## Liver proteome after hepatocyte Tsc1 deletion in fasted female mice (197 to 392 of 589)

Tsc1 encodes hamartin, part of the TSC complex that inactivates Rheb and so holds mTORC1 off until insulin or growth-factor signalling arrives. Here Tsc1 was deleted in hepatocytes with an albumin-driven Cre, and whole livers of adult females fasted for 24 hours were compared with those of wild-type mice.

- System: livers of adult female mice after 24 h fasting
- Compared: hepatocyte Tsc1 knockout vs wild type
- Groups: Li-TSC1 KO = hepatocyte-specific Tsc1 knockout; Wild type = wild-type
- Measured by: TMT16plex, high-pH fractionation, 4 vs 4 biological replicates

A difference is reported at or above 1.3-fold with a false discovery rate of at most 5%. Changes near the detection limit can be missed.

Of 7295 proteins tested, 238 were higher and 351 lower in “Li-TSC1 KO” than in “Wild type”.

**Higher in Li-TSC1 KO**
Rab9 effector protein with kelch motifs (Rabepk): 1.5-fold, q=0.0003; Sortilin (Sort1): 1.5-fold, q=0.0008; Cysteine and glycine-rich protein 1 (Csrp1): 1.5-fold, q=0.0003; Choline kinase alpha (Chka): 1.5-fold, q=0.003; H-2 class II histocompatibility antigen, A beta chain (H2-Ab1): 1.5-fold, q=0.03; Tubulin alpha-8 chain (Tuba8): 1.5-fold, q=0.006; Angiopoietin-related protein 6 (Angptl6): 1.5-fold, q=0.01; Phospholipid scramblase 1 (Plscr1): 1.5-fold, q=7e-05; Peroxisomal coenzyme A diphosphatase NUDT7 (Nudt7): 1.5-fold, q=0.001; ADP-ribosylation factor-like protein 6-interacting protein 1 (Arl6ip1): 1.5-fold, q=4e-05; Excitatory amino acid transporter 2 (Slc1a2): 1.5-fold, q=0.0009; Spermatogenesis-associated serine-rich protein 2 (Spats2): 1.5-fold, q=0.0002; Lymphocyte antigen 6D (Ly6d): 1.5-fold, q=0.0008; Uncharacterized protein C1orf122 homolog (1110065P20Rik): 1.5-fold, q=0.001; Probable E3 ubiquitin-protein ligase DTX2 (Dtx2): 1.5-fold, q=0.04; 2-oxoadipate dehydrogenase complex component E1 (Dhtkd1): 1.4-fold, q=0.02; Nucleolar protein 3 (Nol3): 1.4-fold, q=0.004; AP-5 complex subunit zeta-1 (Ap5z1): 1.4-fold, q=1e-05; Semaphorin-4A (Sema4a): 1.4-fold, q=0.0003; Multidrug and toxin extrusion protein 1 (Slc47a1): 1.4-fold, q=0.0004; Annexin A9 (Anxa9): 1.4-fold, q=0.002; GDP-mannose 4,6 dehydratase (Gmds): 1.4-fold, q=0.0002; Ankyrin-3 (Ank3): 1.4-fold, q=2e-05; H-2 class II histocompatibility antigen gamma chain (Cd74): 1.4-fold, q=0.03; Synemin (Synm): 1.4-fold, q=0.001; Uridine phosphorylase 2 (Upp2): 1.4-fold, q=0.002; PWWP domain-containing protein 2B (Pwwp2b): 1.4-fold, q=0.006; V-type proton ATPase subunit D (Atp6v1d): 1.4-fold, q=0.0001; Phospholipid-transporting ATPase IH (Atp11a): 1.4-fold, q=0.001; Rho-related GTP-binding protein Rho6 (Rnd1): 1.4-fold, q=0.01.
ATPase inhibitor, mitochondrial (Atp5if1): 1.4-fold, q=8e-05; Ras-related protein Rab-17 (Rab17): 1.4-fold, q=2e-05; V-type proton ATPase subunit H (Atp6v1h): 1.4-fold, q=0.0001; 2-amino-3-carboxymuconate-6-semialdehyde decarboxylase (Acmsd): 1.4-fold, q=0.001; Growth arrest-specific protein 7 (Gas7): 1.4-fold, q=0.0004; Cytochrome P450 2J6 (Cyp2j6): 1.4-fold, q=0.0002; Trinucleotide repeat-containing gene 6B protein (Tnrc6b): 1.4-fold, q=0.0003; Ras-related GTP-binding protein C (Rragc): 1.4-fold, q=0.0001; Coiled-coil domain-containing protein 91 (Ccdc91): 1.4-fold, q=3e-05; Caspase recruitment domain-containing protein 10 (Card10): 1.4-fold, q=0.0002; AHNAK nucleoprotein (Ahnak): 1.4-fold, q=0.0002; DmX-like protein 2 (Dmxl2): 1.4-fold, q=3e-05; Solute carrier family 25 member 35 (Slc25a35): 1.4-fold, q=4e-05; Thymosin beta-4 (Tmsb4x): 1.4-fold, q=0.02; Transmembrane protein 160 (Tmem160): 1.4-fold, q=0.0001; WD repeat-containing protein 91 (Wdr91): 1.4-fold, q=3e-05; Gamma-aminobutyric acid receptor-associated protein-like 1 (Gabarapl1): 1.4-fold, q=0.0002; Transcription factor E3 (Tfe3): 1.4-fold, q=5e-05; Protein S100-A10 (S100a10): 1.4-fold, q=0.004; LIM domain-containing protein 2 (Limd2): 1.4-fold, q=0.003; Glycogen phosphorylase, brain form (Pygb): 1.4-fold, q=0.0003; WAS/WASL-interacting protein family member 2 (Wipf2): 1.4-fold, q=0.001; E3 ubiquitin-protein ligase RNF181 (Rnf181): 1.4-fold, q=0.0002; Laminin subunit beta-2 (Lamb2): 1.4-fold, q=0.002; Cytochrome P450 2C37 (Cyp2c37): 1.4-fold, q=0.03; Folliculin-interacting protein 1 (Fnip1): 1.4-fold, q=0.0005; Mitochondrial antiviral-signaling protein (Mavs): 1.4-fold, q=0.0002; Jupiter microtubule associated homolog 2 (Jpt2): 1.4-fold, q=7e-05; Protein PRRC2B (Prrc2b): 1.4-fold, q=5e-05; Microtubule-associated protein RP/EB family member 2 (Mapre2): 1.4-fold, q=3e-05.
ER membrane protein complex subunit 5 (Mmgt1): 1.4-fold, q=0.0006; Apoptosis regulator BAX (Bax): 1.4-fold, q=0.001; ATP-dependent RNA helicase homolog DQX1 (Dqx1): 1.4-fold, q=0.0002; Ras-related GTP-binding protein A (Rraga/Rragb): 1.4-fold, q=0.0001; Stimulated by retinoic acid gene 6 protein-like (Stra6l): 1.4-fold, q=0.0003; HCLS1-binding protein 3 (Hs1bp3): 1.4-fold, q=5e-05; Pyroglutamyl-peptidase 1 (Pgpep1): 1.4-fold, q=0.0003; Periplakin (Ppl): 1.4-fold, q=0.001; V-type proton ATPase catalytic subunit A (Atp6v1a): 1.4-fold, q=8e-05; Poly(rC)-binding protein 3 (Pcbp3): 1.4-fold, q=0.001; E3 ubiquitin-protein ligase RNF10 (Rnf10): 1.4-fold, q=0.02; Ribonuclease H2 subunit B (Rnaseh2b): 1.4-fold, q=0.0002; Methanethiol oxidase (Selenbp1): 1.4-fold, q=5e-05; Aldehyde dehydrogenase X, mitochondrial (Aldh1b1): 1.4-fold, q=0.001; Ribonuclease H2 subunit C (Rnaseh2c): 1.4-fold, q=0.0001; Microfibrillar-associated protein 2 (Mfap2): 1.4-fold, q=0.001; Spermatogenesis associated 13 (Spata13): 1.4-fold, q=0.0001; Laminin subunit gamma-1 (Lamc1): 1.4-fold, q=0.002; Synaptosomal-associated protein 29 (Snap29): 1.4-fold, q=4e-05; Probable RNA-binding protein EIF1AD (Eif1ad): 1.4-fold, q=0.0001; V-type proton ATPase subunit E 1 (Atp6v1e1): 1.4-fold, q=8e-05; Lambda-crystallin homolog (Cryl1): 1.4-fold, q=8e-05; Protein HID1 (Hid1): 1.3-fold, q=0.002; Tumor protein D52 (Tpd52): 1.3-fold, q=0.0001; Phospholipid scramblase 2 (Plscr2): 1.3-fold, q=0.0008; Gasdermin-E (Gsdme): 1.3-fold, q=7e-05; Tripartite motif-containing protein 14 (Trim14): 1.3-fold, q=0.001; Sorbin and SH3 domain containing 2 (Sorbs2): 1.3-fold, q=0.0007; ADP/ATP translocase 2 (Slc25a5): 1.3-fold, q=0.0002; Lymphocyte-specific protein 1 (Lsp1): 1.3-fold, q=0.0008.
Myoferlin (Myof): 1.3-fold, q=0.0002; SLAIN motif-containing protein 2 (Slain2): 1.3-fold, q=0.001; ATP-dependent RNA helicase DHX29 (Dhx29): 1.3-fold, q=4e-05; Endosome/lysosome-associated apoptosis and autophagy regulator 1 (Elapor1): 1.3-fold, q=0.02; Ankyrin repeat and SOCS box protein 13 (Asb13): 1.3-fold, q=0.0007; Major vault protein (Mvp): 1.3-fold, q=0.0009; Glutathione S-transferase Mu 5 (Gstm5): 1.3-fold, q=0.0004; Gamma-aminobutyric acid receptor-associated protein-like 2 (Gabarapl2): 1.3-fold, q=0.004.

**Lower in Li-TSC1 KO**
Corticosteroid-binding globulin (Serpina6): 1.5-fold, q=0.001; 5'-nucleotidase (Nt5e): 1.5-fold, q=0.0002; Adenylosuccinate synthetase isozyme 1 (Adss1): 1.5-fold, q=5e-05; Lysosomal Pro-X carboxypeptidase (Prcp): 1.5-fold, q=6e-05; Tetranectin (Clec3b): 1.5-fold, q=0.0005; Gamma-synuclein (Sncg): 1.5-fold, q=0.01; Complement C1q subcomponent subunit A (C1qa): 1.5-fold, q=0.02; Legumain (Lgmn): 1.5-fold, q=0.0003; Gamma-glutamyl hydrolase (Ggh): 1.5-fold, q=0.0001; Acyl-coenzyme A synthetase ACSM1, mitochondrial (Acsm1): 1.5-fold, q=7e-05; Platelet glycoprotein Ib beta chain (Gp1bb): 1.5-fold, q=0.004; 5-hydroxymethyl-dUMP N-hydrolase (Dnph1): 1.5-fold, q=0.0005; Atypical chemokine receptor 1 (Ackr1): 1.5-fold, q=0.02; [Pyruvate dehydrogenase (acetyl-transferring)] kinase isozyme 4, mitochondrial (Pdk4): 1.5-fold, q=0.003; 5-taurinomethyluridine-[tRNA] synthase subunit MTO1, mitochondrial (Mto1): 1.5-fold, q=0.0003; Immunoglobulin heavy variable 5-16 (Ighv5-16): 1.5-fold, q=0.02; Carboxypeptidase A4 (Cpa4/Cpa2): 1.5-fold, q=0.02; Monoglyceride lipase (Mgll): 1.5-fold, q=0.0002; Methyltransferase-like 26 (Mettl26): 1.5-fold, q=0.0001; Afamin (Afm): 1.5-fold, q=0.0006; Glycine N-methyltransferase (Gnmt): 1.5-fold, q=0.0001; Globin d1 (Hbq1b): 1.5-fold, q=0.0009; Ig heavy chain V region MOPC 21 (Ighv5-17): 1.5-fold, q=0.002; Pantetheinase (Vnn1): 1.5-fold, q=0.01; Integrin alpha-IIb (Itga2b): 1.5-fold, q=0.0005.
Delta(3,5)-Delta(2,4)-dienoyl-CoA isomerase, mitochondrial (Ech1): 1.5-fold, q=0.0002; dCTP pyrophosphatase 1 (Dctpp1): 1.5-fold, q=0.0005; Murinoglobulin-2 (Mug2): 1.5-fold, q=7e-05; Protein fem-1 homolog B (Fem1b): 1.5-fold, q=4e-05; Ig gamma-1 chain C region secreted form (Ighg1): 1.5-fold, q=0.02; Integrin beta-3 (Itgb3): 1.5-fold, q=0.0006; Immunoglobulin heavy variable 7-3 (Ighv7-3): 1.5-fold, q=0.02; Polyunsaturated fatty acid lipoxygenase ALOX12 (Alox12): 1.5-fold, q=0.0004; Histone-lysine N-methyltransferase EZH1 (Ezh1/Ezh2): 1.5-fold, q=0.0004; Acetyl-CoA acetyltransferase, mitochondrial (Acat1): 1.5-fold, q=0.0003; Sialate O-acetylesterase (Siae): 1.5-fold, q=1e-05; Arylsulfatase B (Arsb): 1.5-fold, q=3e-05; NAD kinase 2, mitochondrial (Nadk2): 1.5-fold, q=3e-05; 3-ketoacyl-CoA thiolase, mitochondrial (Acaa2): 1.5-fold, q=5e-05; Aldehyde dehydrogenase 1A1 (Aldh1a1): 1.5-fold, q=0.0004; Oxygen-dependent coproporphyrinogen-III oxidase, mitochondrial (Cpox): 1.5-fold, q=4e-05; Gamma-glutamylcyclotransferase (Ggct): 1.5-fold, q=8e-05; Hydroxyproline dehydrogenase (Prodh2): 1.5-fold, q=0.0001; Glutathione S-transferase (Gstp3): 1.5-fold, q=0.008; Galactocerebrosidase (Galc): 1.5-fold, q=0.006; Complement C1q subcomponent subunit C (C1qc): 1.5-fold, q=0.03; Enoyl-CoA delta isomerase 2 (Eci2): 1.5-fold, q=0.0003; Chemokine subfamily B Cys-X-Cys (Ppbp): 1.5-fold, q=0.004; Apolipoprotein A-IV (Apoa4): 1.5-fold, q=0.01; UDP-glucuronosyltransferase (Ugt2b1): 1.5-fold, q=0.004.
Patatin-like phospholipase domain-containing protein 2 (Pnpla2): 1.5-fold, q=0.003; Hydroxymethylglutaryl-CoA synthase, mitochondrial (Hmgcs2): 1.5-fold, q=0.001; Urea transporter 1 (Slc14a1): 1.5-fold, q=0.0009; 85/88 kDa calcium-independent phospholipase A2 (Pla2g6): 1.5-fold, q=2e-05; Fetuin-B (Fetub): 1.5-fold, q=0.0007; Platelet glycoprotein V (Gp5): 1.5-fold, q=0.003; Carnitine O-acetyltransferase (Crat): 1.5-fold, q=4e-05; Platelet glycoprotein Ib alpha chain (Gp1ba): 1.5-fold, q=0.002; Cytochrome P450 4A10 (Cyp4a10): 1.5-fold, q=0.003; UDP-glucuronosyltransferase 1A9 (Ugt1a9): 1.5-fold, q=0.006; All-trans-retinol 13,14-reductase (Retsat): 1.5-fold, q=0.003; Lysosomal phospholipase A and acyltransferase (Pla2g15): 1.5-fold, q=8e-05; Solute carrier family 22, member 30 (Slc22a30): 1.5-fold, q=0.003; Tubulin beta-1 chain (Tubb1): 1.4-fold, q=0.001; Carbonic anhydrase 3 (Ca3): 1.4-fold, q=0.0007; Tetraspanin-7 (Tspan7): 1.4-fold, q=0.0003; Thrombospondin-1 (Thbs1): 1.4-fold, q=0.004; 3-oxo-5-alpha-steroid 4-dehydrogenase 1 (Srd5a1): 1.4-fold, q=0.03; Transport and Golgi organization protein 6 homolog (Tango6): 1.4-fold, q=0.008; Lysosomal alpha-mannosidase (Man2b1): 1.4-fold, q=2e-05; Thioredoxin-interacting protein (Txnip): 1.4-fold, q=0.009; Carotenoid-cleaving dioxygenase, mitochondrial (Bco2): 1.4-fold, q=0.0002; Arf-GAP with GTPase, ANK repeat and PH domain-containing protein 1 (Agap1): 1.4-fold, q=0.0002; Protein phosphatase 1 regulatory subunit 3G (Ppp1r3g): 1.4-fold, q=0.002; NADPH--cytochrome P450 reductase (Por): 1.4-fold, q=8e-05.
Enoyl-CoA delta isomerase 1, mitochondrial (Eci1): 1.4-fold, q=0.0005; Membrane progesterone receptor epsilon (Paqr9): 1.4-fold, q=0.0003; Long-chain specific acyl-CoA dehydrogenase, mitochondrial (Acadl): 1.4-fold, q=7e-05; Hydroxysteroid dehydrogenase-like protein 2 (Hsdl2): 1.4-fold, q=2e-05; Protein CREG1 (Creg1): 1.4-fold, q=0.0002; Triacylglycerol hydrolase DDHD2 (Ddhd2): 1.4-fold, q=6e-05; Unconventional myosin-Va (Myo5a): 1.4-fold, q=0.05; Delta-aminolevulinic acid dehydratase (Alad): 1.4-fold, q=8e-05; Carboxylic ester hydrolase (Ces1b): 1.4-fold, q=0.002; Carboxylesterase 3B (Ces3b): 1.4-fold, q=0.03; Cytochrome P450 2A5 (Cyp2a5): 1.4-fold, q=0.02; Vacuolar protein sorting-associated protein 37B (Vps37b): 1.4-fold, q=0.0003; Retinol-binding protein 4 (Rbp4): 1.4-fold, q=0.01; Cytochrome P450 2C40 (Cyp2c40): 1.4-fold, q=0.008; UDP-glucuronosyltransferase (Ugt2b34): 1.4-fold, q=3e-05; 1-acyl-sn-glycerol-3-phosphate acyltransferase beta (Agpat2): 1.4-fold, q=0.0004; Phosphatidylcholine-sterol acyltransferase (Lcat): 1.4-fold, q=0.0002; Hydroxymethylglutaryl-CoA lyase, mitochondrial (Hmgcl): 1.4-fold, q=6e-05; Chitinase-like protein 3 (Chil3): 1.4-fold, q=0.02; Ig kappa chain V-V region MOPC 149 (P01636): 1.4-fold, q=0.04; Glutamyl aminopeptidase (Enpep): 1.4-fold, q=0.0002; Properdin (Cfp): 1.4-fold, q=0.02; ERO1-like protein beta (Ero1b): 1.4-fold, q=0.0003.